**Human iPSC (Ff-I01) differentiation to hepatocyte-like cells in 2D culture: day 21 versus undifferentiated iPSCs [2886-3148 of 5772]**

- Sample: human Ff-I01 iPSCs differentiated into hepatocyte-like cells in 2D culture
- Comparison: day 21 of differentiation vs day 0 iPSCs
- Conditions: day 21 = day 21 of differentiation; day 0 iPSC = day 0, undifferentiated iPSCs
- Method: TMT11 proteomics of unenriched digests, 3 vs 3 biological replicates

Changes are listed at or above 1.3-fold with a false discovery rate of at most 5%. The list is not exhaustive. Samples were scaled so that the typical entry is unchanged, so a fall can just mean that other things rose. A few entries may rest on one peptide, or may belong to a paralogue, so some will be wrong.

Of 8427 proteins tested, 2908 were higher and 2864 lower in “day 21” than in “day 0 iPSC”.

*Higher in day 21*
RCN3 (Reticulocalbin-3): 3.4-fold, 3/3 agree; ATP11A (Phospholipid-transporting ATPase): 3.4-fold, 3/3 agree; PACSIN3 (Protein kinase C and casein kinase substrate in neurons protein 3): 3.4-fold, 3/3 agree; RDH11 (Retinol dehydrogenase 11): 3.4-fold, 3/3 agree; BAIAP2L1 (BAR/IMD domain-containing adapter protein 2-like 1): 3.4-fold, 3/3 agree; UQCRFS1 (Cytochrome b-c1 complex subunit Rieske, mitochondrial): 3.4-fold, 3/3 agree; SFXN1 (Sideroflexin-1): 3.4-fold, 3/3 agree; NTN1 (Netrin-1): 3.4-fold, 2/2 agree; LBR (Delta(14)-sterol reductase LBR): 3.4-fold, 3/3 agree; PCDH10 (Protocadherin-10): 3.4-fold, 3/3 agree; KIAA0319L (Dyslexia-associated protein KIAA0319-like protein): 3.4-fold, 3/3 agree; DSG2 (Desmoglein-2): 3.4-fold, 3/3 agree; ODC1 (Ornithine decarboxylase): 3.4-fold, 2/2 agree; GNPTG (N-acetylglucosamine-1-phosphotransferase subunit gamma): 3.3-fold, 3/3 agree; SLC38A9 (Sodium-coupled neutral amino acid transporter 9): 3.3-fold, 3/3 agree; ANKRD13A (Ankyrin repeat domain-containing protein 13A): 3.3-fold, 3/3 agree; PGM1 (Phosphoglucomutase-1): 3.3-fold, 3/3 agree; GATD3 (Glutamine amidotransferase-like class 1 domain-containing protein 3, mitochondrial): 3.3-fold, 3/3 agree; COL5A1 (Collagen alpha-1(V) chain): 3.3-fold, 3/3 agree; ACSM3 (Acyl-coenzyme A synthetase ACSM3, mitochondrial): 3.3-fold, 3/3 agree; MTIF3 (Translation initiation factor IF-3, mitochondrial): 3.3-fold, 3/3 agree; TMEM181 (Transmembrane protein 181): 3.3-fold, 3/3 agree; NT5C2 (Cytosolic purine 5'-nucleotidase): 3.3-fold, 3/3 agree; CROT (Peroxisomal carnitine O-octanoyltransferase): 3.3-fold, 3/3 agree; MCCC1 (Methylcrotonoyl-CoA carboxylase subunit alpha, mitochondrial): 3.3-fold, 3/3 agree; SPCS3 (Signal peptidase complex subunit 3): 3.3-fold, 3/3 agree.
SPATS2L (SPATS2-like protein): 3.3-fold, 3/3 agree; AKR1C3 (Aldo-keto reductase family 1 member C3): 3.3-fold, 3/3 agree; ZDHHC6 (Palmitoyltransferase ZDHHC6): 3.3-fold, 2/2 agree; NF2 (Merlin): 3.3-fold, 3/3 agree; ACSF3 (Malonate--CoA ligase ACSF3, mitochondrial): 3.3-fold, 3/3 agree; DST (Dystonin): 3.3-fold, 3/3 agree; TMTC3 (Protein O-mannosyl-transferase TMTC3): 3.3-fold, 3/3 agree; ECH1 (Delta(3,5)-Delta(2,4)-dienoyl-CoA isomerase, mitochondrial): 3.3-fold, 3/3 agree; MPV17 (Protein Mpv17): 3.3-fold, 3/3 agree; PPT2 (Lysosomal thioesterase PPT2): 3.3-fold, 3/3 agree; GPR107 (Protein GPR107): 3.3-fold, 3/3 agree; HSCB (Iron-sulfur cluster co-chaperone protein HscB): 3.3-fold, 3/3 agree; OGFRL1 (Opioid growth factor receptor-like protein 1): 3.3-fold, 2/2 agree; TMC6 (Transmembrane channel-like protein 6): 3.3-fold, 3/3 agree; YES1 (Non-specific protein-tyrosine kinase): 3.3-fold, 3/3 agree; UFL1 (E3 UFM1-protein ligase 1): 3.3-fold, 3/3 agree; DCUN1D3 (DCN1-like protein 3): 3.3-fold, 3/3 agree; RAB6A (Ras-related protein Rab-6A): 3.3-fold, 3/3 agree; LONP1 (Lon protease homolog, mitochondrial): 3.3-fold, 3/3 agree; E7ETU3: 3.3-fold, 3/3 agree; TMF1 (TATA element modulatory factor): 3.3-fold, 3/3 agree; PRNP (Major prion protein): 3.3-fold, 3/3 agree; SDHA (Succinate dehydrogenase [ubiquinone] flavoprotein subunit, mitochondrial): 3.3-fold, 3/3 agree; THBS1 (Thrombospondin-1): 3.3-fold, 3/3 agree; PRKACA (cAMP-dependent protein kinase catalytic subunit alpha): 3.2-fold, 3/3 agree; FURIN (Furin): 3.2-fold, 3/3 agree.
MOSPD2 (Motile sperm domain-containing protein 2): 3.2-fold, 3/3 agree; RALA (Ras-related protein Ral-A): 3.2-fold, 3/3 agree; LAMTOR2 (Ragulator complex protein LAMTOR2): 3.2-fold, 3/3 agree; ZNF148 (Zinc finger protein 148): 3.2-fold, 3/3 agree; CDC42EP2 (Cdc42 effector protein 2): 3.2-fold, 3/3 agree; SLC30A6 (Zinc transporter 6): 3.2-fold, 3/3 agree; PLBD2 (Putative phospholipase B-like 2): 3.2-fold, 3/3 agree; UQCRH (Cytochrome b-c1 complex subunit 6, mitochondrial): 3.2-fold, 3/3 agree; SLC16A2 (Monocarboxylate transporter 8): 3.2-fold, 2/2 agree; MACROH2A1 (Core histone macro-H2A.1): 3.2-fold, 3/3 agree; SMOX (Spermine oxidase): 3.2-fold, 3/3 agree; ITGAV (Integrin alpha-V): 3.2-fold, 3/3 agree; TSPAN31 (Tetraspanin-31): 3.2-fold, 2/2 agree; SNX3 (Sorting nexin-3): 3.2-fold, 3/3 agree; ALCAM (CD166 antigen): 3.2-fold, 3/3 agree; UGDH (UDP-glucose 6-dehydrogenase): 3.2-fold, 3/3 agree; MECP2 (Methyl-CpG-binding protein 2): 3.2-fold, 3/3 agree; RTN1 (Reticulon-1): 3.2-fold, 3/3 agree; DBT (Lipoamide acyltransferase component of branched-chain alpha-keto acid dehydrogenase complex, mitochondrial): 3.2-fold, 3/3 agree; RUFY2 (RUN and FYVE domain-containing protein 2): 3.2-fold, 3/3 agree; CCDC93 (Coiled-coil domain-containing protein 93): 3.2-fold, 3/3 agree; ACO2 (Aconitate hydratase, mitochondrial): 3.2-fold, 3/3 agree; TMEM177 (Transmembrane protein 177): 3.2-fold, 3/3 agree; LAMB2 (Laminin subunit beta-2): 3.2-fold, 3/3 agree; PGM3 (Phosphoacetylglucosamine mutase): 3.2-fold, 3/3 agree; MOV10 (Helicase MOV-10): 3.2-fold, 3/3 agree.
GNPAT (Dihydroxyacetone phosphate acyltransferase): 3.2-fold, 3/3 agree; LIG4 (DNA ligase 4): 3.2-fold, 3/3 agree; MAP7D2 (MAP7 domain-containing protein 2): 3.2-fold, 3/3 agree; CYTH1 (Cytohesin-1): 3.2-fold, 2/2 agree; USO1 (General vesicular transport factor p115): 3.2-fold, 3/3 agree; ACOT9 (Acyl-coenzyme A thioesterase 9, mitochondrial): 3.2-fold, 3/3 agree; EMILIN2 (EMILIN-2): 3.2-fold, 3/3 agree; PLD2 (Phospholipase D2): 3.2-fold, 3/3 agree; PLEKHA6 (Pleckstrin homology domain-containing family A member 6): 3.2-fold, 3/3 agree; MTCH1 (Mitochondrial carrier homolog 1): 3.2-fold, 3/3 agree; PTGR1 (Prostaglandin reductase 1): 3.2-fold, 3/3 agree; SLC25A46 (Mitochondrial outer membrane protein SLC25A46): 3.1-fold, 2/2 agree; LRCH4 (Leucine-rich repeat and calponin homology domain-containing protein 4): 3.1-fold, 3/3 agree; ZDHHC9 (Palmitoyltransferase): 3.1-fold, 3/3 agree; ST3GAL1 (CMP-N-acetylneuraminate-beta-galactosamide-alpha-2,3-sialyltransferase 1): 3.1-fold, 3/3 agree; ITGB1 (Integrin beta-1): 3.1-fold, 3/3 agree; GPRIN2 (G protein-regulated inducer of neurite outgrowth 2): 3.1-fold, 2/2 agree; SAR1A (Small COPII coat GTPase SAR1A): 3.1-fold, 3/3 agree; FUT8 (Alpha-(1,6)-fucosyltransferase): 3.1-fold, 3/3 agree; SERAC1 (Protein SERAC1): 3.1-fold, 3/3 agree; TMBIM6 (Bax inhibitor 1): 3.1-fold, 3/3 agree; HID1 (Protein HID1): 3.1-fold, 2/2 agree; SELK (Selenoprotein K): 3.1-fold, 3/3 agree; ATAD3B (ATPase family AAA domain-containing protein 3B): 3.1-fold, 3/3 agree; ERN1 (Serine/threonine-protein kinase/endoribonuclease IRE1): 3.1-fold, 3/3 agree; LMAN2L (VIP36-like protein): 3.1-fold, 3/3 agree.
EMC10 (ER membrane protein complex subunit 10): 3.1-fold, 3/3 agree; MCUR1 (Mitochondrial calcium uniporter regulator 1): 3.1-fold, 3/3 agree; DENND2C (DENN domain-containing protein 2C): 3.1-fold, 3/3 agree; SLC25A6 (ADP/ATP translocase 3): 3.1-fold, 3/3 agree; PCK2 (Phosphoenolpyruvate carboxykinase [GTP], mitochondrial): 3.1-fold, 3/3 agree; PDHX (Pyruvate dehydrogenase protein X component, mitochondrial): 3.1-fold, 3/3 agree; CLK4 (Dual specificity protein kinase CLK4): 3.1-fold, 3/3 agree; CARS2 (Probable cysteine--tRNA ligase, mitochondrial): 3.1-fold, 3/3 agree; EMC3 (ER membrane protein complex subunit 3): 3.1-fold, 3/3 agree; ZNF521 (Zinc finger protein 521): 3.1-fold, 3/3 agree; RCN1 (Reticulocalbin-1): 3.1-fold, 3/3 agree; GNG5 (Guanine nucleotide-binding protein G(I)/G(S)/G(O) subunit gamma-5): 3.1-fold, 3/3 agree; PDIA3 (Protein disulfide-isomerase A3): 3.1-fold, 3/3 agree; TMEM170A (Transmembrane protein 170A): 3.1-fold, 3/3 agree; EPS8L1 (Epidermal growth factor receptor kinase substrate 8-like protein 1): 3.1-fold, 3/3 agree; DCXR (L-xylulose reductase): 3.1-fold, 3/3 agree; KRT7 (Keratin, type II cytoskeletal 7): 3.1-fold, 3/3 agree; FASTK (Fas-activated serine/threonine kinase): 3.1-fold, 3/3 agree; DNASE2 (Deoxyribonuclease-2-alpha): 3.1-fold, 3/3 agree; ATP2B1 (Plasma membrane calcium-transporting ATPase 1): 3.1-fold, 3/3 agree; CD59 (CD59 glycoprotein): 3.1-fold, 3/3 agree; DDRGK1 (DDRGK domain-containing protein 1): 3.1-fold, 3/3 agree; NUDT19 (Acyl-coenzyme A diphosphatase NUDT19): 3.1-fold, 3/3 agree; RBM47 (RNA-binding protein 47): 3.1-fold, 3/3 agree; SEPT11 (Septin-11): 3.1-fold, 3/3 agree; HELZ2 (3'-5' exoribonuclease HELZ2): 3.1-fold, 3/3 agree.
RAB18 (Ras-related protein Rab-18): 3.1-fold, 3/3 agree.

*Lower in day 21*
TARS3 (Threonine--tRNA ligase 2, cytoplasmic): 2.5-fold, 2/2 agree; NUDT5 (ADP-sugar pyrophosphatase): 2.5-fold, 3/3 agree; LUC7L2 (Putative RNA-binding protein Luc7-like 2): 2.5-fold, 3/3 agree; RTFDC1 (Protein RTF2 homolog): 2.5-fold, 3/3 agree; PPP2R1A (Serine/threonine-protein phosphatase 2A 65 kDa regulatory subunit A alpha isoform): 2.5-fold, 3/3 agree; RBM4 (RNA-binding protein 4): 2.5-fold, 3/3 agree; PMF1 (Polyamine-modulated factor 1): 2.5-fold, 3/3 agree; RPAP1 (RNA polymerase II-associated protein 1): 2.5-fold, 3/3 agree; EIF3M (Eukaryotic translation initiation factor 3 subunit M): 2.5-fold, 3/3 agree; FBXO7 (F-box only protein 7): 2.5-fold, 3/3 agree; CHERP (Calcium homeostasis endoplasmic reticulum protein): 2.5-fold, 3/3 agree; BAX (Apoptosis regulator BAX): 2.5-fold, 3/3 agree; ADNP (Activity-dependent neuroprotector homeobox protein): 2.5-fold, 3/3 agree; TRIM27 (Zinc finger protein RFP): 2.5-fold, 3/3 agree; TOE1 (Target of EGR1 protein 1): 2.5-fold, 3/3 agree; NMRAL1 (NmrA-like family domain-containing protein 1): 2.5-fold, 3/3 agree; CPNE2 (Copine-2): 2.5-fold, 3/3 agree; NDRG3 (Protein NDRG3): 2.5-fold, 3/3 agree; MOB1B (MOB kinase activator 1B): 2.5-fold, 3/3 agree; MAPK8 (Mitogen-activated protein kinase 8): 2.5-fold, 3/3 agree; CACNA2D2 (Voltage-dependent calcium channel subunit alpha-2/delta-2): 2.5-fold, 3/3 agree.
KIN (DNA/RNA-binding protein KIN17): 2.5-fold, 3/3 agree; TUBA1C (Tubulin alpha-1C chain): 2.5-fold, 3/3 agree; NUDCD3 (NudC domain-containing protein 3): 2.5-fold, 3/3 agree; NHEJ1 (Non-homologous end-joining factor 1): 2.5-fold, 3/3 agree; OFD1 (Oral-facial-digital syndrome 1 protein): 2.5-fold, 3/3 agree; ANAPC5 (Anaphase-promoting complex subunit 5): 2.5-fold, 3/3 agree; UTP6 (U3 small nucleolar RNA-associated protein 6 homolog): 2.5-fold, 3/3 agree; KIAA0368 (Proteasome-associated protein ECM29 homolog): 2.5-fold, 3/3 agree; CCDC71 (Coiled-coil domain-containing protein 71): 2.5-fold, 3/3 agree; RIDA (2-iminobutanoate/2-iminopropanoate deaminase): 2.5-fold, 3/3 agree; FADD (FAS-associated death domain protein): 2.5-fold, 3/3 agree; FABP3 (Fatty acid-binding protein, heart): 2.5-fold, 3/3 agree; DIS3L (DIS3-like exonuclease 1): 2.5-fold, 3/3 agree; FUT11 (GDP-fucose protein O-fucosyltransferase 4): 2.5-fold, 3/3 agree; EME1 (Structure-specific endonuclease subunit EME1): 2.5-fold, 2/2 agree; COPS5 (COP9 signalosome complex subunit 5): 2.5-fold, 3/3 agree; POLR1D (DNA-directed RNA polymerases I and III subunit RPAC2): 2.5-fold, 3/3 agree; NLN (Neurolysin, mitochondrial): 2.5-fold, 3/3 agree; PPP2R5E (Serine/threonine-protein phosphatase 2A 56 kDa regulatory subunit epsilon isoform): 2.5-fold, 3/3 agree; EPHB2 (Receptor protein-tyrosine kinase): 2.5-fold, 3/3 agree; USP9X (Ubiquitin carboxyl-terminal hydrolase 9X): 2.5-fold, 3/3 agree.
MAP2 (Microtubule-associated protein 2): 2.5-fold, 3/3 agree; CNDP2 (Cytosolic non-specific dipeptidase): 2.5-fold, 3/3 agree; ASF1A (Histone chaperone ASF1A): 2.5-fold, 3/3 agree; PCBP1 (Poly(rC)-binding protein 1): 2.5-fold, 3/3 agree; OXCT1 (Succinyl-CoA:3-ketoacid coenzyme A transferase 1, mitochondrial): 2.5-fold, 3/3 agree; DYNC2I1 (Cytoplasmic dynein 2 intermediate chain 1): 2.5-fold, 3/3 agree; CWF19L2 (CWF19-like protein 2): 2.5-fold, 3/3 agree; EIF4E2 (Eukaryotic translation initiation factor 4E type 2): 2.5-fold, 3/3 agree; TUBB8 (Tubulin beta-8 chain): 2.5-fold, 3/3 agree; AHCY (Adenosylhomocysteinase): 2.4-fold, 3/3 agree; COPS2 (COP9 signalosome complex subunit 2): 2.4-fold, 3/3 agree; DRG2 (Developmentally-regulated GTP-binding protein 2): 2.4-fold, 3/3 agree; PLEKHM2 (Pleckstrin homology domain-containing family M member 2): 2.4-fold, 3/3 agree; AP3M2 (AP-3 complex subunit mu-2): 2.4-fold, 2/2 agree; ITM2C (Integral membrane protein 2C): 2.4-fold, 3/3 agree; BROX (BRO1 domain-containing protein BROX): 2.4-fold, 3/3 agree; PAK1 (Serine/threonine-protein kinase PAK 1): 2.4-fold, 3/3 agree; NCBP1 (Nuclear cap-binding protein subunit 1): 2.4-fold, 3/3 agree; HNRNPUL1 (Heterogeneous nuclear ribonucleoprotein U-like protein 1): 2.4-fold, 3/3 agree; GTF3C3 (General transcription factor 3C polypeptide 3): 2.4-fold, 3/3 agree; UBE2Q1 (Ubiquitin-conjugating enzyme E2 Q1): 2.4-fold, 3/3 agree.
SMARCA5 (SWI/SNF-related matrix-associated actin-dependent regulator of chromatin subfamily A member 5): 2.4-fold, 3/3 agree; NUBP1 (Cytosolic Fe-S cluster assembly factor NUBP1): 2.4-fold, 3/3 agree; KIRREL1 (Kin of IRRE-like protein 1): 2.4-fold, 3/3 agree; WDR3 (WD repeat-containing protein 3): 2.4-fold, 3/3 agree; UGP2 (UTP--glucose-1-phosphate uridylyltransferase): 2.4-fold, 3/3 agree; USP19 (Ubiquitin carboxyl-terminal hydrolase 19): 2.4-fold, 3/3 agree; DNTTIP2 (Deoxynucleotidyltransferase terminal-interacting protein 2): 2.4-fold, 3/3 agree; AGAP1 (Arf-GAP with GTPase, ANK repeat and PH domain-containing protein 1): 2.4-fold, 3/3 agree; H2BC11 (Histone H2B type 1-J): 2.4-fold, 3/3 agree; MAPRE1 (Microtubule-associated protein RP/EB family member 1): 2.4-fold, 3/3 agree; GPALPP1 (GPALPP motifs-containing protein 1): 2.4-fold, 3/3 agree; ILKAP (Integrin-linked kinase-associated serine/threonine phosphatase 2C): 2.4-fold, 3/3 agree; FIRRM (FIGNL1-interacting regulator of recombination and mitosis): 2.4-fold, 2/2 agree; CHURC1-FNTB (Protein farnesyltransferase subunit beta): 2.4-fold, 3/3 agree; TRAPPC6A (Trafficking protein particle complex subunit 6A): 2.4-fold, 3/3 agree; PHLDB1 (Pleckstrin homology-like domain family B member 1): 2.4-fold, 3/3 agree; BANF1 (Barrier-to-autointegration factor): 2.4-fold, 3/3 agree; AATF (Protein AATF): 2.4-fold, 3/3 agree; AAAS (Aladin): 2.4-fold, 3/3 agree; H7C0S8 (Argininosuccinate lyase): 2.4-fold, 3/3 agree; POLR2E (DNA-directed RNA polymerases I, II, and III subunit RPABC1): 2.4-fold, 3/3 agree.
UBE2D3 (Ubiquitin-conjugating enzyme E2 D3): 2.4-fold, 3/3 agree; UBAC1 (Ubiquitin-associated domain-containing protein 1): 2.4-fold, 3/3 agree; SH3BP1 (SH3 domain-binding protein 1): 2.4-fold, 3/3 agree; ITSN1 (Intersectin-1): 2.4-fold, 3/3 agree; OTUB1 (Ubiquitin thioesterase OTUB1): 2.4-fold, 3/3 agree; POLR2L (DNA-directed RNA polymerases I, II, and III subunit RPABC5): 2.4-fold, 3/3 agree; SRFBP1 (Serum response factor-binding protein 1): 2.4-fold, 3/3 agree; SEPW1 (Selenoprotein W): 2.4-fold, 2/2 agree; DRG1 (Developmentally-regulated GTP-binding protein 1): 2.4-fold, 3/3 agree; NUP107 (Nuclear pore complex protein Nup107): 2.4-fold, 3/3 agree; ALDH7A1 (Alpha-aminoadipic semialdehyde dehydrogenase): 2.4-fold, 3/3 agree; PUS7L (Pseudouridylate synthase PUS7L): 2.4-fold, 3/3 agree; HMBOX1 (Homeobox-containing protein 1): 2.4-fold, 3/3 agree; FGD5 (FYVE, RhoGEF and PH domain-containing protein 5): 2.4-fold, 3/3 agree; HSP90AA1 (Heat shock protein HSP 90-alpha): 2.4-fold, 3/3 agree; RNF25 (E3 ubiquitin-protein ligase RNF25): 2.4-fold, 3/3 agree; RAD17 (Cell cycle checkpoint protein RAD17): 2.4-fold, 3/3 agree; DYNC2H1 (Cytoplasmic dynein 2 heavy chain 1): 2.4-fold, 3/3 agree; TXNL1 (Thioredoxin-like protein 1): 2.4-fold, 3/3 agree; ARL14EP (ARL14 effector protein): 2.4-fold, 3/3 agree; HNRNPH1 (Heterogeneous nuclear ribonucleoprotein H): 2.4-fold, 3/3 agree.
CUL4B (Cullin-4B): 2.4-fold, 3/3 agree; SAV1 (Protein salvador homolog 1): 2.4-fold, 3/3 agree; BRD1 (Bromodomain-containing protein 1): 2.4-fold, 3/3 agree; IFT52 (Intraflagellar transport protein 52 homolog): 2.4-fold, 2/2 agree; PNMA8A (Paraneoplastic antigen-like protein 8A): 2.4-fold, 3/3 agree; RFX5 (DNA-binding protein RFX5): 2.4-fold, 3/3 agree; EXOSC2 (Exosome complex component RRP4): 2.4-fold, 3/3 agree; RAD21 (Double-strand-break repair protein rad21 homolog): 2.4-fold, 3/3 agree; CBS (Cystathionine beta-synthase): 2.4-fold, 3/3 agree; CYB5R4 (Cytochrome b5 reductase 4): 2.4-fold, 3/3 agree; KEAP1 (Kelch-like ECH-associated protein 1): 2.4-fold, 3/3 agree; WASF1 (Actin-binding protein WASF1): 2.4-fold, 3/3 agree; VLDLR (Very low-density lipoprotein receptor): 2.4-fold, 3/3 agree; UBE2N (Ubiquitin-conjugating enzyme E2 N): 2.4-fold, 3/3 agree; STAU2 (Double-stranded RNA-binding protein Staufen homolog 2): 2.4-fold, 3/3 agree; RPP30 (Ribonuclease P protein subunit p30): 2.4-fold, 3/3 agree; MED20 (Mediator of RNA polymerase II transcription subunit 20): 2.4-fold, 3/3 agree; ZNF451 (Zinc finger protein 451): 2.4-fold, 3/3 agree; ANAPC13 (Anaphase-promoting complex subunit 13): 2.4-fold, 3/3 agree; EXOSC3 (Exosome complex component RRP40): 2.4-fold, 3/3 agree; LZTS1 (Leucine zipper putative tumor suppressor 1): 2.4-fold, 3/3 agree.
CTNNBIP1 (Beta-catenin-interacting protein 1): 2.4-fold, 2/2 agree; KATNAL1 (Katanin p60 ATPase-containing subunit A-like 1): 2.4-fold, 3/3 agree; GLO1 (Lactoylglutathione lyase): 2.4-fold, 3/3 agree; RNF214 (RING finger protein 214): 2.4-fold, 3/3 agree; SIN3A (Paired amphipathic helix protein Sin3a): 2.4-fold, 3/3 agree; MAP2K1 (Dual specificity mitogen-activated protein kinase kinase 1): 2.4-fold, 3/3 agree.